== Sorting nexin-8 (SNX8), Homo sapiens (entries 1 to 226 of 452) ==

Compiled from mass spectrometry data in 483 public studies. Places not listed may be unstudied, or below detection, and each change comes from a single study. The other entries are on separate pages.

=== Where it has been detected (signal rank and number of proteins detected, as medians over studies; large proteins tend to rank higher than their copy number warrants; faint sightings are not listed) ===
  intestinal organoid monolayers (Homo sapiens with microbial community): no. 720 of 6300 (1 study)
  NLF cells: no. 630 of 3600 (1 study)
  high-grade glioma: no. 760 of 4600 (1 study)
  SK-MEL-2 cells: no. 970 of 6600 (1 study)
  HCCLM3 cells: no. 1200 of 5800 (1 study)
  ABC-1 cells: no. 910 of 3300 (1 study)
  A549-ACE2 cells (Homo sapiens with Severe acute respiratory syndrome-related coronavirus): no. 1200 of 5700 (1 study)
  microglia: no. 1500 of 7200 (1 study)
  endothelial colony forming cells: no. 1800 of 8300 (1 study)
  MEL202 R625G-DEG cells: no. 1700 of 7900 (1 study)
  U2OS cells: no. 1400 of 5200 (18 studies, middle half 1200 to 2300)
  SK-MEL-28 cells: no. 1700 of 7000 (2 studies, 1400 to 2000)
  cholangiocytes: no. 1900 of 7500 (1 study)
  cancer-associated fibroblasts: no. 1800 of 6400 (1 study)
  UPMM3 cells: no. 1300 of 3200 (1 study)
  carotid atherosclerotic plaque: no. 1500 of 4400 (1 study)
  iPSC-derived microglia: no. 1500 of 4800 (4 studies, 1000 to 4000)
  skull: no. 1300 of 3300 (1 study)
  RCC4 cells: no. 1800 of 6300 (1 study)
  TIG-3 cells: no. 1900 of 6700 (1 study)
  LM2 cells: no. 2000 of 7400 (1 study)
  UPMM2 cells: no. 1300 of 3000 (1 study)
  THP-1 macrophages (Homo sapiens with Vaccinia virus): no. 2000 of 7200 (1 study)
  liver sinusoidal endothelial cells: no. 2000 of 6800 (1 study)
  SK-N-BE(2) cells: no. 2100 of 7600 (1 study)
  fibroblasts (Homo sapiens with human cytomegalovirus): no. 2000 of 6600 (1 study)
  retinal pigment epithelium: no. 2100 of 7100 (1 study)
  OECM-1 cells: no. 2000 of 6700 (1 study)
  GAMG cells: no. 2100 of 7000 (2 studies, 1900 to 2200)
  WM239A cells: no. 2100 of 7200 (1 study)
  monocyte-derived macrophages: no. 1800 of 5000 (6 studies, 1200 to 2500)
  cancer cell lines: no. 2200 of 6900 (2 studies, 1400 to 3000)
  Tig120 fibroblasts: no. 1500 of 3500 (1 study)
  iPSC-derived macrophages: no. 1800 of 4500 (4 studies, 1700 to 2100)
  DKFZ-BT40 cells: no. 2000 of 5600 (1 study)
  mature monocyte-derived dendritic cells (Homo sapiens with human herpesvirus 2): no. 1700 of 3800 (1 study)
  skin fibroblasts: no. 2000 of 5700 (3 studies, 2000 to 4600)
  cartilage chondrocytes: no. 1500 of 3100 (1 study)
  SK-BR-3 cells: no. 2000 of 5600 (1 study)
  mature monocyte-derived dendritic cells: no. 1700 of 3800 (1 study)
  pleura: no. 2100 of 5500 (1 study)
  AsPC-1 cells: no. 1800 of 4000 (3 studies, 1200 to 1800)
  OVCAR-8 cells: no. 2200 of 6300 (2 studies, 1700 to 2700)
  meninges: no. 1600 of 3100 (1 study)
  monocyte-derived dendritic cells: no. 1300 of 2100 (1 study)
  circulating osteoprogenitor cells: no. 1500 of 2900 (1 study)
  THP-1 macrophages: no. 2100 of 5500 (5 studies, 1800 to 3400)
  hepatic stellate cells: no. 2300 of 6400 (1 study)
  monocyte-derived mature dendritic cells (Homo sapiens with Human alphaherpesvirus 2): no. 1800 of 3900 (1 study)
  articular chondrocytes: no. 2500 of 7200 (1 study)
  bone marrow mesenchymal progenitor cells: no. 1700 of 3500 (1 study)
  naive pluripotent stem cells: no. 1900 of 4300 (1 study)
  monocyte-derived mature dendritic cells: no. 1800 of 3900 (1 study)
  BT40 cells: no. 2000 of 4600 (1 study)
  A549 cells (Homo sapiens with Simian adenovirus Y25 with Severe acute respiratory syndrome coronavirus 2): no. 2400 of 6400 (1 study)
  placenta barrier model: no. 2500 of 7000 (1 study)
  LPS141 cells: no. 2700 of 8200 (1 study)
  SaOS-2 cells: no. 2200 of 5400 (2 studies, 1900 to 2500)
  SW1990 cells: no. 2500 of 7000 (1 study)
  BT-549 cells: no. 2500 of 7000 (3 studies, 2500 to 2700)
  MelJuSo cells: no. 2500 of 6700 (1 study)
  NCI-H1650 cells: no. 1800 of 3300 (1 study)
  monocyte-derived mature dendritic cells (Homo sapiens with Human alphaherpesvirus 1): no. 1900 of 3900 (1 study)
  NCI-H660 cells: no. 3000 of 9500 (1 study)
  H4 cells: no. 2200 of 5100 (1 study)
  GSC456 glioblastoma stem cells: no. 2600 of 7000 (1 study)
  Huh7 cells (Homo sapiens with MERS coronavirus): no. 2600 of 6900 (1 study)
  DKFZ-BT66 cells: no. 2400 of 5700 (1 study)
  foreskin fibroblasts: no. 2700 of 7200 (1 study)
  epithelial cells: no. 1700 of 2900 (1 study)
  Hs 578T cells: no. 2400 of 5600 (2 studies, 2000 to 2800)
  HL-60 cells: no. 2200 of 4800 (2 studies, 850 to 3600)
  synovial fibroblasts: no. 2500 of 6000 (1 study)
  451Lu cells: no. 2000 of 4000 (1 study)
  A549-ACE2 cells (Homo sapiens with Severe acute respiratory syndrome coronavirus 2): no. 2500 of 6000 (2 studies, 1300 to 3700)
  breast tumor: no. 2700 of 6700 (1 study)
  lung microvascular endothelial cells: no. 2200 of 4600 (1 study)
  differentiated neural progenitor cells: no. 2500 of 5900 (1 study)
  Caco-2 cells: no. 2400 of 5200 (5 studies, 660 to 3100)
  MDA-MB-468 cells: no. 2700 of 6700 (3 studies, 2000 to 3800)
  cultured breast cell line: no. 2700 of 6900 (1 study)
  SNU-C5 cells (Homo sapiens with Escherichia coli): no. 3100 of 9100 (1 study)
  white matter: no. 2700 of 6900 (1 study)
  A549-ACE2 cells: no. 2600 of 6000 (2 studies, 1300 to 3900)
  A549 cells (Homo sapiens with Influenza A virus): no. 3100 of 8600 (3 studies, 3000 to 4400)
  A-498 cells: no. 2400 of 5300 (2 studies, 2000 to 2800)
  pelvis bone marrow: no. 2500 of 5500 (1 study)
  iris: no. 1800 of 2800 (1 study)
  SK-HEP-1 cells: no. 2000 of 3600 (1 study)
  dermal fibroblasts: no. 2500 of 5800 (7 studies, 1800 to 3600)
  UPMD2 cells: no. 1900 of 3200 (1 study)
  MRC-5 cells (Homo sapiens with Simian adenovirus Y25 with Severe acute respiratory syndrome coronavirus 2): no. 2600 of 5900 (1 study)
  ACHN cells: no. 2000 of 3400 (1 study)
  MRC-5 cells: no. 2300 of 4700 (2 studies, 2000 to 2600)
  Calu-3 cells (Homo sapiens with Severe acute respiratory syndrome coronavirus 2): no. 2900 of 7400 (4 studies, 2500 to 4200)
  IMR-90 cells: no. 2900 of 7500 (1 study)
  U-87 MG cells: no. 2900 of 7400 (3 studies, 870 to 3400)
  bone marrow mesenchymal stromal cells: no. 2600 of 5800 (1 study)
  A431 cells: no. 3100 of 7900 (3 studies, 2600 to 3300)
  bronchoalveolar lavage fluid: no. 2300 of 4600 (1 study)
  SW480 and SW620 cells: no. 2100 of 3700 (1 study)
  HFFF-TERT fibroblasts (Homo sapiens with human cytomegalovirus): no. 2600 of 5800 (1 study)
  sperm: no. 2500 of 5000 (3 studies, 1800 to 2700)
  H1975 cells: no. 1900 of 3000 (1 study)
  SNU-C5 cells: no. 3100 of 8000 (1 study)
  glioblastoma cells: no. 3000 of 7200 (3 studies, 2500 to 3300)
  T47D cells: no. 2600 of 5700 (4 studies, 2200 to 3200)
  fibroblasts (Homo sapiens with Murine respirovirus): no. 3000 of 7300 (1 study)
  LS180 cells: no. 3600 of 11000 (1 study)
  vertebra bone marrow: no. 2600 of 5400 (1 study)
  tear fluid: no. 2000 of 3200 (2 studies)
  KM12 cells: no. 2900 of 6700 (1 study)
  HFFF2 cells (Homo sapiens with Human betaherpesvirus 5): no. 2900 of 6800 (1 study)
  JJN-3 cells: no. 3300 of 8400 (1 study)
  macrophages: no. 2200 of 3600 (2 studies, 2100 to 2200)
  MDA-MB-231 cells: no. 2900 of 6400 (14 studies, middle half 2300 to 3200)
  chronic lymphocytic leukemia cells: no. 2100 of 3400 (2 studies, 1600 to 2600)
  MDA-MB-231-LM2 cells: no. 2700 of 5600 (1 study)
  H226 cells: no. 2000 of 3100 (1 study)
  pericytes: no. 2900 of 6500 (1 study)
  synovial membrane: no. 3000 of 7000 (1 study)
  anterior lens capsule: no. 2700 of 5500 (1 study)
  Ewing sarcoma cells: no. 3100 of 7300 (1 study)
  MOLM-13 cells: no. 3000 of 6600 (2 studies, 800 to 5100)
  ERα-CALUX cells: no. 2500 of 4700 (1 study)
  NCI-H292 cells: no. 2800 of 6000 (1 study)
  Huh7 cells: no. 3300 of 8200 (5 studies, 2900 to 5600)
  iPSC-derived endothelial cells: no. 3000 of 6700 (1 study)
  iPSC-derived retinal pigment epithelium: no. 3200 of 7600 (1 study)
  OE33 cells: no. 2500 of 4600 (2 studies, 1800 to 3200)
  Panc 10.05 cells: no. 2700 of 5500 (1 study)
  PNT1A cells: no. 2700 of 5300 (1 study)
  kidney tubular epithelial cells: no. 3600 of 9200 (1 study)
  cultured adipocytes: no. 2900 of 6000 (1 study)
  skeletal muscle myotubes: no. 2100 of 3300 (1 study)
  iPSC-derived myoblasts: no. 2800 of 5700 (1 study)
  testis: no. 2800 of 5700 (1 study)
  HFFF-TERT fibroblasts: no. 3100 of 6900 (2 studies, 2800 to 3400)
  peripheral blood mononuclear cells: no. 2900 of 5900 (2 studies, 2100 to 3600)
  placental villi: no. 2100 of 3200 (1 study)
  MNT-1 cells: no. 2900 of 5800 (2 studies, 1300 to 4400)
  mesenchymal stem cells: no. 3100 of 6900 (2 studies, 2400 to 3900)
  meibomian gland carcinoma cells: no. 2300 of 3800 (1 study)
  pericytes (Homo sapiens with Human immunodeficiency virus 1 with Severe acute respiratory syndrome coronavirus 2): no. 3000 of 6500 (1 study)
  HT-29 cells: no. 3400 of 8300 (4 studies, 2400 to 4200)
  lung: no. 3600 of 8800 (3 studies, 2600 to 3800)
  HUVEC-CS cells: no. 2900 of 5900 (1 study)
  MIA PaCa-2 cells: no. 3100 of 6800 (5 studies, 820 to 3900)
  22Rv1 cells: no. 3300 of 7300 (1 study)
  HFFF-TERT fibroblasts (Homo sapiens with Vaccinia virus): no. 3200 of 6900 (2 studies, 2900 to 3500)
  A375 cells: no. 3400 of 8000 (5 studies, 2100 to 3800)
  melanoma: no. 3300 of 7300 (3 studies, 3300 to 3500)
  skull bone marrow: no. 2500 of 4300 (1 study)
  MCF-7 cells: no. 3400 of 7600 (12 studies, middle half 2600 to 3700)
  kidney tubulointerstitium: no. 3200 of 6800 (1 study)
  U251 cells: no. 2900 of 5400 (1 study)
  H1299 cells: no. 3400 of 7500 (2 studies, 3000 to 3800)
  T-REx-293 cells: no. 3700 of 8900 (1 study)
  cerebral organoids: no. 3400 of 7800 (1 study)
  A1847 cells: no. 2600 of 4400 (1 study)
  RKO cells: no. 3300 of 7000 (5 studies, 3100 to 4300)
  LGG275 astrocytoma cells: no. 2900 of 5300 (1 study)
  NALM-6 cells: no. 3600 of 8100 (1 study)
  COR-L24 cells: no. 3600 of 8500 (1 study)
  pancreatic stellate cells: no. 2600 of 4200 (1 study)
  SW480 cells: no. 3500 of 7900 (5 studies, 1800 to 4800)
  SUM159PT cells: no. 3000 of 5600 (5 studies, 2300 to 3300)
  cardiac microtissue: no. 2300 of 3300 (1 study)
  pericytes (Homo sapiens with Severe acute respiratory syndrome coronavirus 2): no. 3200 of 6500 (1 study)
  NCI-H2030 cells: no. 3200 of 6500 (2 studies, 2700 to 3700)
  Caki-2 cells: no. 2300 of 3300 (1 study)
  MCF7 and T47D cells: no. 3400 of 7400 (1 study)
  lentoid bodies: no. 3700 of 8700 (1 study)
  mammary xenograft tumor (Homo sapiens with Mus musculus): no. 3600 of 8100 (1 study)
  NCI-H1568 cells: no. 3400 of 7200 (1 study)
  AC16 cells (Homo sapiens with Severe acute respiratory syndrome coronavirus 2): no. 2700 of 4400 (1 study)
  1BR3-hTERT cells: no. 3500 of 7400 (1 study)
  DLD-1 cells: no. 3800 of 8900 (3 studies, 3400 to 3900)
  mature monocyte-derived dendritic cells (Homo sapiens with human herpesvirus 1): no. 2500 of 3800 (1 study)
  umbilical vein endothelial cells: no. 2800 of 4700 (2 studies, 1900 to 3700)
  A549 cells (Homo sapiens with Human adenovirus C serotype 5): no. 3100 of 5600 (1 study)
  dental pulp stem cells: no. 2700 of 4400 (1 study)
  dermal lymphatic endothelial cells: no. 2800 of 4600 (1 study)
  kidney: no. 3300 of 6400 (1 study)
  K029A cells: no. 3300 of 6300 (1 study)
  BT-474 cells: no. 3200 of 5800 (4 studies, 2700 to 3600)
  143B cells: no. 2800 of 4500 (1 study)
  HFFF-TERT fibroblasts (Homo sapiens with Human betaherpesvirus 5): no. 3500 of 7000 (2 studies, 2800 to 4200)
  BT-20 cells: no. 3700 of 8100 (1 study)
  Jurkat cells: no. 3600 of 7500 (8 studies, middle half 3400 to 4100)
  cortical organoids: no. 2900 of 4900 (1 study)
  HEK293T cells: no. 3700 of 8000 (10 studies, middle half 3600 to 4300)
  Caco-2 cells (Homo sapiens with Severe acute respiratory syndrome coronavirus 2): no. 3000 of 5200 (3 studies, 2500 to 3000)
  coronary artery smooth muscle cells: no. 2600 of 4000 (1 study)
  PC-3 cells: no. 3500 of 6900 (5 studies, 2400 to 4400)
  1321N1 cells: no. 4400 of 11000 (1 study)
  cultured cancer cells: no. 3800 of 8300 (1 study)
  A2780 cells: no. 3700 of 7600 (2 studies, 2500 to 4900)
  DAOY cells: no. 3300 of 5900 (2 studies, 2800 to 3700)
  diffuse intrinsic pontine glioma cells: no. 2700 of 4100 (1 study)
  kidney endothelial cells: no. 3900 of 8500 (1 study)
  pelvis: no. 3200 of 5400 (1 study)
  blastocyst: no. 3300 of 5800 (1 study)
  Panc-1 cells: no. 3500 of 6600 (5 studies, 2100 to 4000)
  AC16 cells: no. 3500 of 6500 (2 studies, 3300 to 3700)
  pancreatic cancer cells: no. 3600 of 7000 (2 studies, 3000 to 4300)
  A375R cells: no. 3300 of 5600 (1 study)
  HaCaT cells (Homo sapiens with Human alphaherpesvirus 1): no. 3300 of 5800 (1 study)
  NCI-H929 cells: no. 4000 of 8500 (1 study)
  Calu-3 cells: no. 3800 of 7400 (2 studies, 3500 to 4100)
  BLM cells: no. 3900 of 7700 (1 study)
  gastric cancer cell lines: no. 3800 of 7500 (1 study)
  pancreatic tumor: no. 4000 of 8200 (2 studies, 3200 to 4800)
  A549 cells: no. 3700 of 7100 (18 studies, middle half 3000 to 3900)
  NCI-H1975 cells: no. 3900 of 7900 (1 study)
  valve interstitial cells: no. 3900 of 7600 (1 study)
  heart left ventricle: no. 3700 of 6800 (2 studies, 3500 to 3800)
  SK-MEL-147 cells: no. 4000 of 8000 (1 study)
  trophectoderm-like cells: no. 4100 of 8600 (1 study)
  low-grade serous ovarian carcinoma cell lines: no. 3300 of 5500 (1 study)
  glioma stem cells: no. 4100 of 8500 (2 studies, 3500 to 4800)
  AMO-1 cells: no. 3200 of 5300 (1 study)
  soleus muscle: no. 3400 of 5800 (1 study)
  MM.1S cells: no. 3700 of 7000 (3 studies, 3500 to 4900)
  osteoblasts: no. 3800 of 7100 (1 study)
  Huh7 cells (Homo sapiens with Severe acute respiratory syndrome coronavirus 2): no. 2900 of 4200 (1 study)